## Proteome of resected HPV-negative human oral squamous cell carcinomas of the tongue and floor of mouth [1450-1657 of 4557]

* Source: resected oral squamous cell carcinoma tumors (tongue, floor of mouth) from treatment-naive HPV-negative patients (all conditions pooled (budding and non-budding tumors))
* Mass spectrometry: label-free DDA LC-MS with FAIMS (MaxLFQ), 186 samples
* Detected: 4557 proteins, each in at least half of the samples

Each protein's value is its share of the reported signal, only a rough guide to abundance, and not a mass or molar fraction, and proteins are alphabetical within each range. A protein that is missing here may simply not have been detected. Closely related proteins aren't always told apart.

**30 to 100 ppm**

| gene name | protein |
| --- | --- |
| ABCE1 | ATP-binding cassette sub-family E member 1 |
| ABCF1 | ATP-binding cassette sub-family F member 1 |
| ACAT1 | Acetyl-CoA acetyltransferase, mitochondrial |
| ACSL3 | Fatty acid CoA ligase Acsl3 |
| AGA | N(4)-(beta-N-acetylglucosaminyl)-L-asparaginase |
| AGL | Glycogen debranching enzyme |
| AGRN | Agrin |
| ALDH4A1 | Delta-1-pyrroline-5-carboxylate dehydrogenase, mitochondrial |
| AP2B1 | AP-2 complex subunit beta |
| ARFGAP3 | ADP-ribosylation factor GTPase-activating protein 3 |
| ARPC1A | Actin-related protein 2/3 complex subunit 1A |
| ATP5PB | ATP synthase peripheral stalk subunit b, mitochondrial |
| BANF1 | Barrier-to-autointegration factor |
| BTF3L4 | Transcription factor BTF3 homolog 4 |
| C8G | Complement component C8 gamma chain |
| CACYBP | Calcyclin-binding protein |
| CARS1 | Cysteine--tRNA ligase, cytoplasmic |
| CASP3 | Caspase-3 |
| CAVIN3 | Caveolae-associated protein 3 |
| CD47 | Leukocyte surface antigen CD47 |
| CHERP | Calcium homeostasis endoplasmic reticulum protein |
| CLIC4 | Chloride intracellular channel protein 4 |
| CLTA | Clathrin light chain A |
| CNP | 2',3'-cyclic-nucleotide 3'-phosphodiesterase |
| CNPY2 | Protein canopy homolog 2 |
| COL5A1 | Collagen alpha-1(V) chain |
| CPPED1 | Serine/threonine-protein phosphatase CPPED1 |
| CPVL | Probable serine carboxypeptidase CPVL |
| CYBRD1 | Plasma membrane ascorbate-dependent reductase CYBRD1 |
| DBN1 | Drebrin |
| DDI2 | Protein DDI1 homolog 2 |
| DDT | D-dopachrome decarboxylase |
| DDX19A | ATP-dependent RNA helicase DDX19A |
| DFFA | DNA fragmentation factor subunit alpha |
| DNAJC3 | DnaJ homolog subfamily C member 3 |
| DNAJC8 | DnaJ homolog subfamily C member 8 |
| DPYD | Dihydropyrimidine dehydrogenase [NADP(+)] |
| DST | Dystonin |
| DTX3L | E3 ubiquitin-protein ligase DTX3L |
| DUT | Deoxyuridine 5'-triphosphate nucleotidohydrolase, mitochondrial |
| EIF3E | Eukaryotic translation initiation factor 3 subunit E |
| EIF3K | Eukaryotic translation initiation factor 3 subunit K |
| EIF4G2 | Eukaryotic translation initiation factor 4 gamma 2 |
| ELANE | Neutrophil elastase |
| EMC7 | Endoplasmic reticulum membrane protein complex subunit 7 |
| EML2 | Echinoderm microtubule-associated protein-like 2 |
| ENTPD1 | Ectonucleoside triphosphate diphosphohydrolase 1 |
| ESRP1 | Epithelial splicing regulatory protein 1 |
| FAM120A | Constitutive coactivator of PPAR-gamma-like protein 1 |
| FARSA | Phenylalanine--tRNA ligase alpha subunit |
| FDPS | Farnesyl pyrophosphate synthase |
| FDXR | NADPH:adrenodoxin oxidoreductase, mitochondrial |
| FEN1 | Flap endonuclease 1 |
| FKBP11 | Peptidyl-prolyl cis-trans isomerase FKBP11 |
| FKBP8 | Peptidyl-prolyl cis-trans isomerase FKBP8 |
| FRYL | Protein furry homolog-like |
| FUBP3 | Far upstream element-binding protein 3 |
| G3BP2 | Ras GTPase-activating protein-binding protein 2 |
| GALK1 | Galactokinase |
| GBE1 | 1,4-alpha-glucan-branching enzyme |
| GCLC | Glutamate--cysteine ligase catalytic subunit |
| GFM1 | Elongation factor G, mitochondrial |
| GIPC1 | PDZ domain-containing protein GIPC1 |
| GLG1 | Golgi apparatus protein 1 |
| GMFG | Glia maturation factor gamma |
| GMPPB | Mannose-1-phosphate guanylyltransferase catalytic subunit beta |
| GNAS | Guanine nucleotide-binding protein G(s) subunit alpha isoforms XLas |
| GRB2 | Growth factor receptor-bound protein 2 |
| GRHPR | Glyoxylate reductase/hydroxypyruvate reductase |
| GSS | Glutathione synthetase |
| HCFC1 | Host cell factor 1 |
| HEBP2 | Heme-binding protein 2 |
| HEXB | Beta-hexosaminidase subunit beta |
| HIBADH | 3-hydroxyisobutyrate dehydrogenase, mitochondrial |
| HLA-H | Putative HLA class I histocompatibility antigen, alpha chain H |
| HNRNPH2 | Heterogeneous nuclear ribonucleoprotein H2 |
| HRAS | GTPase HRas |
| HVCN1 | Voltage-gated hydrogen channel 1 |
| IGFBP7 | Insulin-like growth factor-binding protein 7 |
| IGKV3D-15 | Immunoglobulin kappa variable 3D-15 |
| IPO7 | Importin-7 |
| IRF2BP1 | Interferon regulatory factor 2-binding protein 1 |
| JPT2 | Jupiter microtubule associated homolog 2 |
| LMAN2 | Vesicular integral-membrane protein VIP36 |
| LTBP2 | Latent-transforming growth factor beta-binding protein 2 |
| LYPLA1 | Acyl-protein thioesterase 1 |
| M6PR | Cation-dependent mannose-6-phosphate receptor |
| MAOA | Amine oxidase [flavin-containing] A |
| MAP2K2 | Dual specificity mitogen-activated protein kinase kinase 2 |
| MFAP5 | Microfibrillar-associated protein 5 |
| MLEC | Malectin |
| MRPL19 | Large ribosomal subunit protein bL19m |
| MRPL27 | Large ribosomal subunit protein bL27m |
| MRPS34 | Small ribosomal subunit protein mS34 |
| MYBPC1 | Myosin-binding protein C, slow-type |
| MYG1 | MYG1 exonuclease |
| NAA15 | N-alpha-acetyltransferase 15, NatA auxiliary subunit |
| NAPA | Alpha-soluble NSF attachment protein |
| NAPRT | Nicotinate phosphoribosyltransferase |
| NCEH1 | Neutral cholesterol ester hydrolase 1 |
| NDUFB4 | NADH dehydrogenase [ubiquinone] 1 beta subcomplex subunit 4 |
| NECAP2 | Adaptin ear-binding coat-associated protein 2 |
| NECTIN1 | Nectin-1 |
| NEFL | Neurofilament light polypeptide |
| NES | Nestin |
| NIBAN1 | Protein Niban 1 |
| NUCKS1 | Nuclear ubiquitous casein and cyclin-dependent kinase substrate 1 |
| NUDC | Nuclear migration protein nudC |
| OLFM4 | Olfactomedin-4 |
| OLFML3 | Olfactomedin-like protein 3 |
| OSBP | Oxysterol-binding protein 1 |
| OSTC | Oligosaccharyltransferase complex subunit OSTC |
| OXSR1 | Serine/threonine-protein kinase OSR1 |
| P4HA1 | Prolyl 4-hydroxylase subunit alpha-1 |
| PAK2 | Serine/threonine-protein kinase PAK 2 |
| PCNP | PEST proteolytic signal-containing nuclear protein |
| PFKM | ATP-dependent 6-phosphofructokinase, muscle type |
| PITPNA | Phosphatidylinositol transfer protein alpha isoform |
| PITRM1 | Presequence protease, mitochondrial |
| PLD3 | 5'-3' exonuclease PLD3 |
| PLP2 | Proteolipid protein 2 |
| PNN | Pinin |
| POLD1 | DNA polymerase delta catalytic subunit |
| POLDIP3 | Polymerase delta-interacting protein 3 |
| POLR2A | DNA-directed RNA polymerase II subunit RPB1 |
| PPME1 | Protein phosphatase methylesterase 1 |
| PPP1R12A | Protein phosphatase 1 regulatory subunit 12A |
| PPP1R7 | Protein phosphatase 1 regulatory subunit 7 |
| PPP3CA | Protein phosphatase 3 catalytic subunit alpha |
| PQBP1 | Polyglutamine-binding protein 1 |
| PREP | Prolyl endopeptidase |
| PRKAA1 | 5'-AMP-activated protein kinase catalytic subunit alpha-1 |
| PRKAR2A | cAMP-dependent protein kinase type II-alpha regulatory subunit |
| PSMB9 | Proteasome subunit beta type-9 |
| PSMD6 | 26S proteasome non-ATPase regulatory subunit 6 |
| PSMD9 | 26S proteasome non-ATPase regulatory subunit 9 |
| PTGFRN | Prostaglandin F2 receptor negative regulator |
| PTPA | Serine/threonine-protein phosphatase 2A activator |
| PTPN11 | Tyrosine-protein phosphatase non-receptor type 11 |
| PYM1 | Partner of Y14 and mago |
| RAB31 | Ras-related protein Rab-31 |
| RAB5A | Ras-related protein Rab-5A |
| RAB8A | Ras-related protein Rab-8A |
| RAD50 | DNA repair protein RAD50 |
| RANBP2 | E3 SUMO-protein ligase RanBP2 |
| RBFOX2 | RNA binding protein fox-1 homolog 2 |
| RECQL | ATP-dependent DNA helicase Q1 |
| RELA | Transcription factor p65 |
| RENBP | N-acylglucosamine 2-epimerase |
| RPA1 | Replication protein A 70 kDa DNA-binding subunit |
| SCEL | Sciellin |
| SCP2 | Sterol carrier protein 2 |
| SEC11A | Signal peptidase complex catalytic subunit SEC11A |
| SEC61B | Protein transport protein Sec61 subunit beta |
| SFXN3 | Sideroflexin-3 |
| SGPL1 | Sphingosine-1-phosphate lyase 1 |
| SH3BP1 | SH3 domain-binding protein 1 |
| SLC25A12 | Electrogenic aspartate/glutamate antiporter SLC25A12, mitochondrial |
| SLC25A13 | Electrogenic aspartate/glutamate antiporter SLC25A13, mitochondrial |
| SLC25A24 | Mitochondrial adenyl nucleotide antiporter SLC25A24 |
| SLC44A1 | Choline transporter-like protein 1 |
| SLIRP | SRA stem-loop-interacting RNA-binding protein, mitochondrial |
| SLK | STE20-like serine/threonine-protein kinase |
| SMARCB1 | SWI/SNF-related matrix-associated actin-dependent regulator of chromatin subfamily B member 1 |
| SMC1A | Structural maintenance of chromosomes protein 1A |
| SNX9 | Sorting nexin-9 |
| SOD3 | Extracellular superoxide dismutase [Cu-Zn] |
| SPCS2 | Signal peptidase complex subunit 2 |
| SPTBN2 | Spectrin beta chain, non-erythrocytic 2 |
| SRPRB | Signal recognition particle receptor subunit beta |
| SRRM2 | Serine/arginine repetitive matrix protein 2 |
| STAT2 | Signal transducer and activator of transcription 2 |
| STAU1 | Double-stranded RNA-binding protein Staufen homolog 1 |
| STXBP2 | Syntaxin-binding protein 2 |
| SUCLG2 | Succinate--CoA ligase [GDP-forming] subunit beta, mitochondrial |
| SUGT1 | Protein SGT1 homolog |
| SUMF2 | Inactive C-alpha-formylglycine-generating enzyme 2 |
| SVIL | Supervillin |
| TBCB | Tubulin-folding cofactor B |
| TCEA1 | Transcription elongation factor A protein 1 |
| TES | Testin |
| TFAM | Transcription factor A, mitochondrial |
| THBS4 | Thrombospondin-4 |
| THEM6 | Protein THEM6 |
| TIAL1 | Nucleolysin TIAR |
| TINAGL1 | Tubulointerstitial nephritis antigen-like |
| TM9SF1 | Transmembrane 9 superfamily member 1 |
| TMCO1 | Calcium load-activated calcium channel |
| TMED7 | Transmembrane emp24 domain-containing protein 7 |
| TNXB | Tenascin-X |
| TOM1 | Target of Myb1 membrane trafficking protein |
| TPR | Nucleoprotein TPR |
| TUBA1A | Tubulin alpha-1A chain |
| TWF2 | Twinfilin-2 |
| UBA6 | Ubiquitin-like modifier-activating enzyme 6 |
| UBAP2L | Ubiquitin-associated protein 2-like |
| UBE2M | NEDD8-conjugating enzyme Ubc12 |
| UBR4 | E3 ubiquitin-protein ligase UBR4 |
| UCHL3 | Ubiquitin carboxyl-terminal hydrolase isozyme L3 |
| UNC45A | Protein unc-45 homolog A |
| USP7 | Ubiquitin carboxyl-terminal hydrolase 7 |
| UTRN | Utrophin |
| VAMP3 | Vesicle-associated membrane protein 3 |
| VDAC3 | Non-selective voltage-gated ion channel VDAC3 |
| VPS29 | Vacuolar protein sorting-associated protein 29 |
| VWF | von Willebrand factor |
| WDFY1 | WD repeat and FYVE domain-containing protein 1 |
| YKT6 | Synaptobrevin homolog YKT6 |